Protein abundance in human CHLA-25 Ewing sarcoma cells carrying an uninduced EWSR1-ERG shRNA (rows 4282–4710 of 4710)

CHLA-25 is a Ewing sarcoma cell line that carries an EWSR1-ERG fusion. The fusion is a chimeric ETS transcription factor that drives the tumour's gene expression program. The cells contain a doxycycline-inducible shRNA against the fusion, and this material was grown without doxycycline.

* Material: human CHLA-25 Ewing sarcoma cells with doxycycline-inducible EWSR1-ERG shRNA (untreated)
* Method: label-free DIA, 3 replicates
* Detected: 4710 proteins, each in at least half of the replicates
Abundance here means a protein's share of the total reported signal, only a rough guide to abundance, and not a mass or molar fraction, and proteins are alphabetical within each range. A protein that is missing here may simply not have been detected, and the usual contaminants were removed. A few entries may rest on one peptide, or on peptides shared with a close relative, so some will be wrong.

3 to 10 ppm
* AKT1 (RAC-alpha serine/threonine-protein kinase) [P31749]
* ATP5IF1 (ATPase inhibitor, mitochondrial) [Q9UII2]
* BET1L (BET1-like protein) [Q9NYM9]
* BNIP2 (BCL2/adenovirus E1B 19 kDa protein-interacting protein 2) [Q12982]
* COX20 (Cytochrome c oxidase assembly protein COX20, mitochondrial) [Q5RI15]
* CSNK1A1 (Casein kinase I isoform alpha) [P48729]
* DDX31 (ATP-dependent DNA helicase DDX31) [Q9H8H2]
* DDX49 (Probable ATP-dependent RNA helicase DDX49) [Q9Y6V7]
* DEF6 (Differentially expressed in FDCP 6 homolog) [Q9H4E7]
* DENND6A (Protein DENND6A) [Q8IWF6]
* DHRS1 (Dehydrogenase/reductase SDR family member 1) [Q96LJ7]
* DNAJB12 (DnaJ homolog subfamily B member 12) [Q9NXW2]
* DNAJC19 (Mitochondrial import inner membrane translocase subunit TIM14) [Q96DA6]
* DYNLT3 (Dynein light chain Tctex-type 3) [P51808]
* ELN (Elastin) [P15502]
* EMC10 (ER membrane protein complex subunit 10) [Q5UCC4]
* FAT1 (Protocadherin Fat 1) [Q14517]
* FHL5 (Four and a half LIM domains protein 5) [Q5TD97]
* GARIN4 (Golgi-associated RAB2 interactor protein 4) [Q8IYT1]
* GNG10 (Guanine nucleotide-binding protein G(I)/G(S)/G(O) subunit gamma-10) [P50151]
* GTF2A2 (Transcription initiation factor IIA subunit 2) [P52657]
* IAH1 (Isoamyl acetate-hydrolyzing esterase 1 homolog) [Q2TAA2]
* INO80 (Chromatin-remodeling ATPase INO80) [Q9ULG1]
* ITPRID2 (Protein ITPRID2) [P28290]
* KIN (DNA/RNA-binding protein KIN17) [O60870]
* LIMD2 (LIM domain-containing protein 2) [Q9BT23]
* LRSAM1 (E3 ubiquitin-protein ligase LRSAM1) [Q6UWE0]
* MEX3A (RNA-binding protein MEX3A) [A1L020]
* MKLN1 (Muskelin) [Q9UL63]
* MRPL30 (Large ribosomal subunit protein uL30m) [Q8TCC3]
* MRPS24 (Small ribosomal subunit protein uS3m) [Q96EL2]
* NKAP (NF-kappa-B-activating protein) [Q8N5F7]
* PACSIN3 (Protein kinase C and casein kinase substrate in neurons protein 3) [Q9UKS6]
* PCDH17 (Protocadherin-17) [O14917]
* PHF3 (PHD finger protein 3) [Q92576]
* PHPT1 (14 kDa phosphohistidine phosphatase) [Q9NRX4]
* PITPNM1 (Membrane-associated phosphatidylinositol transfer protein 1) [O00562]
* PRKACB (cAMP-dependent protein kinase catalytic subunit beta) [P22694]
* RETREG2 (Reticulophagy regulator 2) [Q8NC44]
* RHOBTB3 (Rho-related BTB domain-containing protein 3) [O94955]
* SALL2 (Sal-like protein 2) [Q9Y467]
* SCRN3 (Secernin-3) [Q0VDG4]
* SESN2 (Sestrin-2) [P58004]
* SHANK2 (SH3 and multiple ankyrin repeat domains protein 2) [Q9UPX8]
* SLC41A3 (Solute carrier family 41 member 3) [Q96GZ6]
* SLC9A6 (Sodium/hydrogen exchanger 6) [Q92581]
* SLMAP (Sarcolemmal membrane-associated protein) [Q14BN4]
* SYNPO2 (Synaptopodin-2) [Q9UMS6]
* TAX1BP3 (Tax1-binding protein 3) [O14907]
* THADA (tRNA (32-2'-O)-methyltransferase regulator THADA) [Q6YHU6]
* TMEM245 (Transmembrane protein 245) [Q9H330]
* TTYH3 (Protein tweety homolog 3) [Q9C0H2]
* TYMP (Thymidine phosphorylase) [P19971]
* VPS37B (Vacuolar protein sorting-associated protein 37B) [Q9H9H4]
* WNT5A (Protein Wnt-5a) [P41221]
* ZNF609 (Zinc finger protein 609) [O15014]

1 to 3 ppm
* ABCB8 (Mitochondrial potassium channel ATP-binding subunit) [Q9NUT2]
* ABCC4 (ATP-binding cassette sub-family C member 4) [O15439]
* ABL2 (Tyrosine-protein kinase ABL2) [P42684]
* ABR (Active breakpoint cluster region-related protein) [Q12979]
* ACSF3 (Malonate--CoA ligase ACSF3, mitochondrial) [Q4G176]
* ADD2 (Beta-adducin) [P35612]
* ALG8 (Dolichyl pyrophosphate Glc1Man9GlcNAc2 alpha-1,3-glucosyltransferase) [Q9BVK2]
* ALOX5 (Polyunsaturated fatty acid 5-lipoxygenase) [P09917]
* AMPH (Amphiphysin) [P49418]
* ANKMY2 (Ankyrin repeat and MYND domain-containing protein 2) [Q8IV38]
* ANO10 (Anoctamin-10) [Q9NW15]
* AP3B2 (AP-3 complex subunit beta-2) [Q13367]
* APLP2 (Amyloid beta precursor like protein 2) [Q06481]
* APPL2 (DCC-interacting protein 13-beta) [Q8NEU8]
* ARHGAP21 (Rho GTPase-activating protein 21) [Q5T5U3]
* ARK2N (Protein ARK2N) [Q96B23]
* ASCC1 (Activating signal cointegrator 1 complex subunit 1) [Q8N9N2]
* ASCC2 (Activating signal cointegrator 1 complex subunit 2) [Q9H1I8]
* ATG4C (Cysteine protease ATG4C) [Q96DT6]
* ATG7 (Ubiquitin-like modifier-activating enzyme ATG7) [O95352]
* ATP5MJ (ATP synthase F(0) complex subunit j, mitochondrial) [P56378]
* AURKB (Aurora kinase B) [Q96GD4]
* B3GALT6 (Beta-1,3-galactosyltransferase 6) [Q96L58]
* B4GALT1 (Beta-1,4-galactosyltransferase 1) [P15291]
* B4GALT5 (Beta-1,4-galactosyltransferase 5) [O43286]
* BACE2 (Beta-secretase 2) [Q9Y5Z0]
* BAG4 (BAG family molecular chaperone regulator 4) [O95429]
* BCKDK (Branched-chain alpha-ketoacid dehydrogenase kinase) [O14874]
* BCL2L1 (Bcl-2-like protein 1) [Q07817]
* BMI1 (Polycomb complex protein BMI-1) [P35226]
* BUD13 (BUD13 homolog) [Q9BRD0]
* C10orf90 ((E2-independent) E3 ubiquitin-conjugating enzyme FATS) [Q96M02]
* CAAP1 (Caspase activity and apoptosis inhibitor 1) [Q9H8G2]
* CAMK4 (Calcium/calmodulin-dependent protein kinase type IV) [Q16566]
* CARMIL1 (F-actin-uncapping protein LRRC16A) [Q5VZK9]
* CBX4 (E3 SUMO-protein ligase CBX4) [O00257]
* CC2D1A (Coiled-coil and C2 domain-containing protein 1A) [Q6P1N0]
* CCDC106 (Coiled-coil domain-containing protein 106) [Q9BWC9]
* CCDC117 (Coiled-coil domain-containing protein 117) [Q8IWD4]
* CCDC50 (Coiled-coil domain-containing protein 50) [Q8IVM0]
* CCNDBP1 (Cyclin-D1-binding protein 1) [O95273]
* CD28 (T-cell-specific surface glycoprotein CD28) [P10747]
* CD99L2 (CD99 antigen-like protein 2) [Q8TCZ2]
* CDCA5 (Sororin) [Q96FF9]
* CDCA8 (Borealin) [Q53HL2]
* CDK3 (Cyclin-dependent kinase 3) [Q00526]
* CHD9 (Chromodomain-helicase-DNA-binding protein 9) [Q3L8U1]
* CHEK1 (Serine/threonine-protein kinase Chk1) [O14757]
* CILP2 (Cartilage intermediate layer protein 2) [Q8IUL8]
* CLASRP (CLK4-associating serine/arginine rich protein) [Q8N2M8]
* CLN6 (Ceroid-lipofuscinosis neuronal protein 6) [Q9NWW5]
* COMMD10 (COMM domain-containing protein 10) [Q9Y6G5]
* CPNE2 (Copine-2) [Q96FN4]
* CSNK1D (Casein kinase I isoform delta) [P48730]
* CSPG4 (Chondroitin sulfate proteoglycan 4) [Q6UVK1]
* DCTD (Deoxycytidylate deaminase) [P32321]
* DDX60 (Probable ATP-dependent RNA helicase DDX60) [Q8IY21]
* DENND10 (DENN domain-containing protein 10) [Q8TCE6]
* DGKA (Diacylglycerol kinase alpha) [P23743]
* DGKB (Diacylglycerol kinase beta) [Q9Y6T7]
* DNM1 (Dynamin-1) [Q05193]
* DOLPP1 (Dolichyldiphosphatase 1) [Q86YN1]
* DPAGT1 (UDP-N-acetylglucosamine--dolichyl-phosphate N-acetylglucosaminephosphotransferase) [Q9H3H5]
* DPF3 (Zinc finger protein DPF3) [Q92784]
* DTD1 (D-aminoacyl-tRNA deacylase 1) [Q8TEA8]
* ECM1 (Extracellular matrix protein 1) [Q16610]
* EHBP1L1 (EH domain-binding protein 1-like protein 1) [Q8N3D4]
* EI24 (Etoposide-induced protein 2.4 homolog) [O14681]
* EIF1 (Eukaryotic translation initiation factor 1) [P41567]
* ELOVL1 (Very long chain fatty acid elongase 1) [Q9BW60]
* EPHB1 (Ephrin type-B receptor 1) [P54762]
* EPN2 (Epsin-2) [O95208]
* ERCC2 (General transcription and DNA repair factor IIH helicase subunit XPD) [P18074]
* ETV6 (Transcription factor ETV6) [P41212]
* FAHD2A (Oxaloacetate tautomerase FAHD2A, mitochondrial) [Q96GK7]
* FAM8A1 (Protein FAM8A1) [Q9UBU6]
* FER (Tyrosine-protein kinase Fer) [P16591]
* FGD3 (FYVE, RhoGEF and PH domain-containing protein 3) [Q5JSP0]
* FHL3 (Four and a half LIM domains protein 3) [Q13643]
* FKBP14 (Peptidyl-prolyl cis-trans isomerase FKBP14) [Q9NWM8]
* FOXK1 (Forkhead box protein K1) [P85037]
* FOXK2 (Forkhead box protein K2) [Q01167]
* GATM (Glycine amidinotransferase, mitochondrial) [P50440]
* GBP1 (Guanylate-binding protein 1) [P32455]
* GCSH (Glycine cleavage system H protein, mitochondrial) [P23434]
* GDPD1 (Lysophospholipase D GDPD1) [Q8N9F7]
* GEMIN8 (Gem-associated protein 8) [Q9NWZ8]
* GFRA2 (GDNF family receptor alpha-2) [O00451]
* GMPR (GMP reductase 1) [P36959]
* GP2 (Pancreatic secretory granule membrane major glycoprotein GP2) [P55259]
* GPX3 (Glutathione peroxidase 3) [P22352]
* GTF2IRD1 (General transcription factor II-I repeat domain-containing protein 1) [Q9UHL9]
* HAUS3 (HAUS augmin-like complex subunit 3) [Q68CZ6]
* HEATR6 (HEAT repeat-containing protein 6) [Q6AI08]
* HECTD4 (Probable E3 ubiquitin-protein ligase HECTD4) [Q9Y4D8]
* HEMK2 (Methyltransferase HEMK2) [Q9Y5N5]
* HIRIP3 (HIRA-interacting protein 3) [Q9BW71]
* HPCA (Neuron-specific calcium-binding protein hippocalcin) [P84074]
* ICMT (Protein-S-isoprenylcysteine O-methyltransferase) [O60725]
* IGFBP5 (Insulin-like growth factor-binding protein 5) [P24593]
* IL16 (Pro-interleukin-16) [Q14005]
* IL18R1 (Interleukin-18 receptor 1) [Q13478]
* IL1RL1 (Interleukin-1 receptor-like 1) [Q01638]
* INPP5B (Type II inositol 1,4,5-trisphosphate 5-phosphatase) [P32019]
* INTS5 (Integrator complex subunit 5) [Q6P9B9]
* IRS1 (Insulin receptor substrate 1) [P35568]
* ISCA1 (Iron-sulfur cluster assembly 1 homolog, mitochondrial) [Q9BUE6]
* KATNAL1 (Katanin p60 ATPase-containing subunit A-like 1) [Q9BW62]
* KCNAB2 (Voltage-gated potassium channel subunit beta-2) [Q13303]
* KCNB1 (Potassium voltage-gated channel subfamily B member 1) [Q14721]
* KCT2 (Keratinocyte-associated transmembrane protein 2) [Q8NC54]
* KDELR1 (ER lumen protein-retaining receptor 1) [P24390]
* KDELR2 (ER lumen protein-retaining receptor 2) [P33947]
* KDM6A (Lysine-specific demethylase 6A) [O15550]
* KGD4 (Alpha-ketoglutarate dehydrogenase component 4) [P82909]
* KIAA1143 (Uncharacterized protein KIAA1143) [Q96AT1]
* KIF20A (Kinesin-like protein KIF20A) [O95235]
* KIFAP3 (Kinesin-associated protein 3) [Q92845]
* KLF16 (Krueppel-like factor 16) [Q9BXK1]
* KRI1 (Protein KRI1 homolog) [Q8N9T8]
* KRTCAP2 (Dolichyl-diphosphooligosaccharide--protein glycosyltransferase subunit KCP2) [Q8N6L1]
* KRTDAP (Keratinocyte differentiation-associated protein) [P60985]
* LDLR (Low-density lipoprotein receptor) [P01130]
* LIMCH1 (LIM and calponin homology domains-containing protein 1) [Q9UPQ0]
* LLGL2 (LLGL scribble cell polarity complex component 2) [Q6P1M3]
* LLPH (Protein LLP homolog) [Q9BRT6]
* LYRM4 (LYR motif-containing protein 4) [Q9HD34]
* MAD2L2 (Mitotic spindle assembly checkpoint protein MAD2B) [Q9UI95]
* MAP1LC3A (Microtubule-associated protein 1 light chain 3 alpha) [Q9H492]
* MAPK7 (Mitogen-activated protein kinase 7) [Q13164]
* MAPKAPK2 (MAP kinase-activated protein kinase 2) [P49137]
* MAPRE2 (Microtubule-associated protein RP/EB family member 2) [Q15555]
* MAPRE3 (Microtubule-associated protein RP/EB family member 3) [Q9UPY8]
* MARK3 (MAP/microtubule affinity-regulating kinase 3) [P27448]
* MBD2 (Methyl-CpG-binding domain protein 2) [Q9UBB5]
* MFSD10 (Major facilitator superfamily domain-containing protein 10) [Q14728]
* MMP14 (Matrix metalloproteinase-14) [P50281]
* MOCS3 (Adenylyltransferase and sulfurtransferase MOCS3) [O95396]
* MRPL51 (Large ribosomal subunit protein mL51) [Q4U2R6]
* MRPL57 (Large ribosomal subunit protein mL63) [Q9BQC6]
* MT-ATP8 (ATP synthase F(0) complex subunit 8) [P03928]
* MT-ND2 (NADH-ubiquinone oxidoreductase chain 2) [P03891]
* MT-ND3 (NADH-ubiquinone oxidoreductase chain 3) [P03897]
* MTFR1L (Mitochondrial fission regulator 1-like) [Q9H019]
* MXRA7 (Matrix-remodeling-associated protein 7) [P84157]
* MYO3A (Myosin-IIIa) [Q8NEV4]
* NACA4P (Putative nascent polypeptide-associated complex subunit alpha-like protein) [Q9BZK3]
* NAT1 (Arylamine N-acetyltransferase 1) [P18440]
* NCKIPSD (NCK-interacting protein with SH3 domain) [Q9NZQ3]
* NEMP1 (Nuclear envelope integral membrane protein 1) [O14524]
* NFE2L2 (Nuclear factor erythroid 2-related factor 2) [Q16236]
* NFIA (Nuclear factor 1 A-type) [Q12857]
* NFKBIA (NF-kappa-B inhibitor alpha) [P25963]
* NFS1 (Cysteine desulfurase) [Q9Y697]
* NISCH (Nischarin) [Q9Y2I1]
* NOS3 (Nitric oxide synthase 3) [P29474]
* NOTCH2 (Neurogenic locus notch homolog protein 2) [Q04721]
* NR2C2AP (Nuclear receptor 2C2-associated protein) [Q86WQ0]
* NR2F2 (COUP transcription factor 2) [P24468]
* NSD3 (Histone-lysine N-methyltransferase NSD3) [Q9BZ95]
* NUDT16L1 (Tudor-interacting repair regulator protein) [Q9BRJ7]
* OIP5 (Protein Mis18-beta) [O43482]
* OPA3 (Optic atrophy 3 protein) [Q9H6K4]
* ORC1 (Origin recognition complex subunit 1) [Q13415]
* ORC5 (Origin recognition complex subunit 5) [O43913]
* OTC (Ornithine transcarbamylase, mitochondrial) [P00480]
* OTUD5 (OTU domain-containing protein 5) [Q96G74]
* PDIA5 (Protein disulfide-isomerase A5) [Q14554]
* PHYKPL (5-phosphohydroxy-L-lysine phospho-lyase) [Q8IUZ5]
* PIK3C2B (Phosphatidylinositol 4-phosphate 3-kinase C2 domain-containing subunit beta) [O00750]
* PIP5K1A (Phosphatidylinositol 4-phosphate 5-kinase type-1 alpha) [Q99755]
* PJA2 (E3 ubiquitin-protein ligase Praja-2) [O43164]
* PKP2 (Plakophilin-2) [Q99959]
* PLPP2 (Phospholipid phosphatase 2) [O43688]
* PLXDC2 (Plexin domain-containing protein 2) [Q6UX71]
* PLXNA1 (Plexin-A1) [Q9UIW2]
* POLE4 (DNA polymerase epsilon subunit 4) [Q9NR33]
* PPP2R2D (Serine/threonine-protein phosphatase 2A 55 kDa regulatory subunit B delta isoform) [Q66LE6]
* PPP4R3B (Serine/threonine-protein phosphatase 4 regulatory subunit 3B) [Q5MIZ7]
* PRCC (Proline-rich protein PRCC) [Q92733]
* PRPF18 (Pre-mRNA-splicing factor 18) [Q99633]
* PTDSS2 (Phosphatidylserine synthase 2) [Q9BVG9]
* PTP4A2 (Protein tyrosine phosphatase type IVA 2) [Q12974]
* RAB29 (Ras-related protein Rab-7L1) [O14966]
* RAB33B (Ras-related protein Rab-33B) [Q9H082]
* RAB5IF (GEL complex subunit OPTI) [Q9BUV8]
* RASSF2 (Ras association domain-containing protein 2) [P50749]
* RBFOX2 (RNA binding protein fox-1 homolog 2) [O43251]
* RETREG3 (Reticulophagy regulator 3) [Q86VR2]
* RETSAT (All-trans-retinol 13,14-reductase) [Q6NUM9]
* RFT1 (Man(5)GlcNAc(2)-PP-dolichol translocation protein RFT1) [Q96AA3]
* RNF2 (E3 ubiquitin-protein ligase RING2) [Q99496]
* RNF214 (RING finger protein 214) [Q8ND24]
* RRAGA (Ras-related GTP-binding protein A) [Q7L523]
* RRAGC (Ras-related GTP-binding protein C) [Q9HB90]
* RXRA (Retinoic acid receptor RXR-alpha) [P19793]
* SCAI (Protein SCAI) [Q8N9R8]
* SCUBE3 (Signal peptide, CUB and EGF-like domain-containing protein 3) [Q8IX30]
* SFT2D2 (Vesicle transport protein SFT2B) [O95562]
* SIRPB1 (Signal-regulatory protein beta-1) [O00241]
* SLC24A2 (Sodium/potassium/calcium exchanger 2) [Q9UI40]
* SLC35B1 (Solute carrier family 35 member B1) [P78383]
* SLC35F6 (Solute carrier family 35 member F6) [Q8N357]
* SLC37A4 (Glucose-6-phosphate exchanger SLC37A4) [O43826]
* SLC38A1 (Sodium-coupled neutral amino acid symporter 1) [Q9H2H9]
* SLC39A14 (Metal cation symporter ZIP14) [Q15043]
* SLC44A2 (Choline transporter-like protein 2) [Q8IWA5]
* SLC67A1 (Solute carrier family 67 member A1) [Q96BI1]
* SMAD1 (Mothers against decapentaplegic homolog 1) [Q15797]
* SMARCAD1 (SWI/SNF-related matrix-associated actin-dependent regulator of chromatin subfamily A containing DEAD/H box 1) [Q9H4L7]
* SNX15 (Sorting nexin-15) [Q9NRS6]
* STARD7 (StAR-related lipid transfer protein 7, mitochondrial) [Q9NQZ5]
* STARD9 (StAR-related lipid transfer protein 9) [Q9P2P6]
* STK38 (Serine/threonine-protein kinase 38) [Q15208]
* STX18 (Syntaxin-18) [Q9P2W9]
* SULF2 (Extracellular sulfatase Sulf-2) [Q8IWU5]
* SYNPO (Synaptopodin) [Q8N3V7]
* TARBP2 (RISC-loading complex subunit TARBP2) [Q15633]
* TBC1D23 (TBC1 domain family member 23) [Q9NUY8]
* TBPL1 (TATA box-binding protein-like 1) [P62380]
* TDRD3 (Tudor domain-containing protein 3) [Q9H7E2]
* TEAD1 (Transcriptional enhancer factor TEF-1) [P28347]
* THG1L (Probable tRNA(His) guanylyltransferase) [Q9NWX6]
* THSD4 (Thrombospondin type-1 domain-containing protein 4) [Q6ZMP0]
* TIMM23B (Mitochondrial import inner membrane translocase subunit Tim23B) [Q5SRD1]
* TIMMDC1 (Complex I assembly factor TIMMDC1, mitochondrial) [Q9NPL8]
* TINF2 (TERF1-interacting nuclear factor 2) [Q9BSI4]
* TMED1 (Transmembrane emp24 domain-containing protein 1) [Q13445]
* TMEM123 (Porimin) [Q8N131]
* TMEM132A (Transmembrane protein 132A) [Q24JP5]
* TMEM161A (Transmembrane protein 161A) [Q9NX61]
* TMEM164 (Transmembrane protein 164) [Q5U3C3]
* TMEM222 (Transmembrane protein 222) [Q9H0R3]
* TNIK (TRAF2 and NCK-interacting protein kinase) [Q9UKE5]
* TOR1B (Torsin-1B) [O14657]
* TOX4 (TOX high mobility group box family member 4) [O94842]
* TRMT5 (tRNA (guanine(37)-N(1))-methyltransferase) [Q32P41]
* TSEN34 (tRNA-splicing endonuclease subunit Sen34) [Q9BSV6]
* TTC39C (Tetratricopeptide repeat protein 39C) [Q8N584]
* TTF2 (Transcription termination factor 2) [Q9UNY4]
* TUT1 (Speckle targeted PIP5K1A-regulated poly(A) polymerase) [Q9H6E5]
* TXNRD2 (Thioredoxin reductase 2, mitochondrial) [Q9NNW7]
* UBE2E3 (Ubiquitin-conjugating enzyme E2 E3) [Q969T4]
* UBE3B (Ubiquitin-protein ligase E3B) [Q7Z3V4]
* UQCC6 (Ubiquinol-cytochrome c reductase complex assembly factor 6) [Q69YU5]
* UXS1 (UDP-glucuronic acid decarboxylase 1) [Q8NBZ7]
* VMA12 (Vacuolar ATPase assembly protein VMA12) [Q8N511]
* VPS26C (Vacuolar protein sorting-associated protein 26C) [O14972]
* VPS37A (Vacuolar protein sorting-associated protein 37A) [Q8NEZ2]
* VPS37C (Vacuolar protein sorting-associated protein 37C) [A5D8V6]
* WARS2 (Tryptophan--tRNA ligase, mitochondrial) [Q9UGM6]
* WDR89 (WD repeat-containing protein 89) [Q96FK6]
* WRN (Bifunctional 3'-5' exonuclease/ATP-dependent helicase WRN) [Q14191]
* WWOX (WW domain-containing oxidoreductase) [Q9NZC7]
* XPO6 (Exportin-6) [Q96QU8]
* ZBTB8OS (Protein archease) [Q8IWT0]
* ZNF384 (Zinc finger protein 384) [Q8TF68]
* ZNF516 (Zinc finger protein 516) [Q92618]
* ZWILCH (Protein zwilch homolog) [Q9H900]

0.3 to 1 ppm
* ACAD10 (Acyl-CoA dehydrogenase family member 10) [Q6JQN1]
* AFF1 (AF4/FMR2 family member 1) [P51825]
* AKAP11 (A-kinase anchor protein 11) [Q9UKA4]
* ANAPC5 (Anaphase-promoting complex subunit 5) [Q9UJX4]
* ARL5B (ADP-ribosylation factor-like protein 5B) [Q96KC2]
* ATXN3 (Ataxin-3) [P54252]
* BAZ2B (Bromodomain adjacent to zinc finger domain protein 2B) [Q9UIF8]
* BBS4 (BBSome complex member BBS4) [Q96RK4]
* BECN1 (Beclin-1) [Q14457]
* C18orf21 (UPF0711 protein C18orf21) [Q32NC0]
* C2orf76 (UPF0538 protein C2orf76) [Q3KRA6]
* CBX6 (Chromobox protein homolog 6) [O95503]
* CD82 (CD82 antigen) [P27701]
* CDKN2A (Cyclin-dependent kinase inhibitor 2A) [P42771]
* CDR2 (Cerebellar degeneration-related protein 2) [Q01850]
* CGAS (Cyclic GMP-AMP synthase) [Q8N884]
* CLEC14A (C-type lectin domain family 14 member A) [Q86T13]
* CLN3 (Battenin) [Q13286]
* COQ8B (Atypical kinase COQ8B, mitochondrial) [Q96D53]
* CREBBP (CREB-binding protein) [Q92793]
* DHRS4 (Dehydrogenase/reductase SDR family member 4) [Q9BTZ2]
* DMAC2L (ATP synthase subunit s, mitochondrial) [Q99766]
* DNAL4 (Dynein axonemal light chain 4) [O96015]
* DYM (Dymeclin) [Q7RTS9]
* EGLN1 (Egl nine homolog 1) [Q9GZT9]
* EPDR1 (Mammalian ependymin-related protein 1) [Q9UM22]
* FN3K (Fructosamine-3-kinase) [Q9H479]
* FOXJ3 (Forkhead box protein J3) [Q9UPW0]
* FSD1 (Fibronectin type III and SPRY domain-containing protein 1) [Q9BTV5]
* FZD1 (Frizzled-1) [Q9UP38]
* GABARAP (Gamma-aminobutyric acid receptor-associated protein) [O95166]
* GCAT (2-amino-3-ketobutyrate coenzyme A ligase, mitochondrial) [O75600]
* GIPC2 (PDZ domain-containing protein GIPC2) [Q8TF65]
* GPR180 (Integral membrane protein GPR180) [Q86V85]
* GZF1 (GDNF-inducible zinc finger protein 1) [Q9H116]
* HACD2 (Very-long-chain (3R)-3-hydroxyacyl-CoA dehydratase 2) [Q6Y1H2]
* HAUS7 (HAUS augmin-like complex subunit 7) [Q99871]
* HOXC11 (Homeobox protein Hox-C11) [O43248]
* HSBP1 (Heat shock factor-binding protein 1) [O75506]
* ITM2B (Integral membrane protein 2B) [Q9Y287]
* LGMN (Legumain) [Q99538]
* LIMD1 (LIM domain-containing protein 1) [Q9UGP4]
* LYZ (Lysozyme C) [P61626]
* MANBAL (Protein MANBAL) [Q9NQG1]
* MAST3 (Microtubule-associated serine/threonine-protein kinase 3) [O60307]
* MAZ (Myc-associated zinc finger protein) [P56270]
* MEF2D (Myocyte-specific enhancer factor 2D) [Q14814]
* MRTFB (Myocardin-related transcription factor B) [Q9ULH7]
* MTFR2 (Mitochondrial fission regulator 2) [Q6P444]
* MTMR3 (Phosphatidylinositol-3,5-bisphosphate 3-phosphatase MTMR3) [Q13615]
* MYH7 (Myosin-7) [P12883]
* NOVA2 (RNA-binding protein Nova-2) [Q9UNW9]
* NSMAF (Protein FAN) [Q92636]
* PATZ1 (POZ-, AT hook-, and zinc finger-containing protein 1) [Q9HBE1]
* PCYOX1L (Prenylcysteine oxidase 1-like) [Q8NBM8]
* PDK3 ([Pyruvate dehydrogenase (acetyl-transferring)] kinase isozyme 3, mitochondrial) [Q15120]
* PI4K2B (Phosphatidylinositol 4-kinase type 2-beta) [Q8TCG2]
* PMS1 (PMS1 protein homolog 1) [P54277]
* POLG2 (DNA polymerase subunit gamma-2) [Q9UHN1]
* POLR3E (DNA-directed RNA polymerase III subunit RPC5) [Q9NVU0]
* PPM1E (Protein phosphatase 1E) [Q8WY54]
* PPP2R5A (Serine/threonine-protein phosphatase 2A 56 kDa regulatory subunit alpha isoform) [Q15172]
* PRKCH (Protein kinase C eta type) [P24723]
* PRXL2B (Prostamide/prostaglandin F synthase) [Q8TBF2]
* RAD51 (DNA repair protein RAD51 homolog 1) [Q06609]
* RBM45 (RNA-binding protein 45) [Q8IUH3]
* RILPL1 (RILP-like protein 1) [Q5EBL4]
* RNF138 (E3 ubiquitin-protein ligase RNF138) [Q8WVD3]
* RNF170 (E3 ubiquitin-protein ligase RNF170) [Q96K19]
* RNF181 (E3 ubiquitin-protein ligase RNF181) [Q9P0P0]
* RNPC3 (RNA-binding region-containing protein 3) [Q96LT9]
* RTKN (Rhotekin) [Q9BST9]
* SAMD11 (Sterile alpha motif domain-containing protein 11) [Q96NU1]
* SAP25 (Histone deacetylase complex subunit SAP25) [Q8TEE9]
* SDR39U1 (Epimerase family protein SDR39U1) [Q9NRG7]
* SEC11C (Signal peptidase complex catalytic subunit SEC11C) [Q9BY50]
* SETMAR (Histone-lysine N-methyltransferase SETMAR) [Q53H47]
* SLAIN2 (SLAIN motif-containing protein 2) [Q9P270]
* SLC39A9 (Zinc transporter ZIP9) [Q9NUM3]
* SLC4A7 (Sodium bicarbonate cotransporter 3) [Q9Y6M7]
* SLC9B2 (Sodium/hydrogen exchanger 9B2) [Q86UD5]
* SMG5 (Nonsense-mediated mRNA decay factor SMG5) [Q9UPR3]
* SSBP2 (Single-stranded DNA-binding protein 2) [P81877]
* SSNA1 (Microtubule nucleation factor SSNA1) [O43805]
* STARD3NL (STARD3 N-terminal-like protein) [O95772]
* STX16 (Syntaxin-16) [O14662]
* TAF10 (Transcription initiation factor TFIID subunit 10) [Q12962]
* TLE5 (TLE family member 5) [Q08117]
* TMEM259 (Membralin) [Q4ZIN3]
* TRHDE (Thyrotropin-releasing hormone-degrading ectoenzyme) [Q9UKU6]
* TULP3 (Tubby-related protein 3) [O75386]
* UBE2L6 (Ubiquitin/ISG15-conjugating enzyme E2 L6) [O14933]
* VANGL1 (Vang-like protein 1) [Q8TAA9]
* WDR45B (WD repeat domain phosphoinositide-interacting protein 3) [Q5MNZ6]
* WIPI2 (WD repeat domain phosphoinositide-interacting protein 2) [Q9Y4P8]
* WWP2 (NEDD4-like E3 ubiquitin-protein ligase WWP2) [O00308]
* YAF2 (YY1-associated factor 2) [Q8IY57]
* YBEY (Endoribonuclease YbeY) [P58557]
* ZFAND5 (AN1-type zinc finger protein 5) [O76080]
* ZFX (Zinc finger X-chromosomal protein) [P17010]
* ZMIZ2 (Zinc finger MIZ domain-containing protein 2) [Q8NF64]
* ZNF217 (Zinc finger protein 217) [O75362]
* ZNF703 (Zinc finger protein 703) [Q9H7S9]

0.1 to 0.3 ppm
* AKT3 (RAC-gamma serine/threonine-protein kinase) [Q9Y243]
* CBX2 (Chromobox protein homolog 2) [Q14781]
* DAP (Death-associated protein 1) [P51397]
* FAM83B (Protein FAM83B) [Q5T0W9]
* INPP5F (Phosphatidylinositide phosphatase SAC2) [Q9Y2H2]
* LEPROT (Leptin receptor gene-related protein) [O15243]
* NUMBL (Numb-like protein) [Q9Y6R0]
* PRKD3 (Serine/threonine-protein kinase D3) [O94806]
* ZC2HC1A (Zinc finger C2HC domain-containing protein 1A) [Q96GY0]

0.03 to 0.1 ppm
* TFE3 (Transcription factor E3) [P19532]
* TLK1 (Serine/threonine-protein kinase tousled-like 1) [Q9UKI8]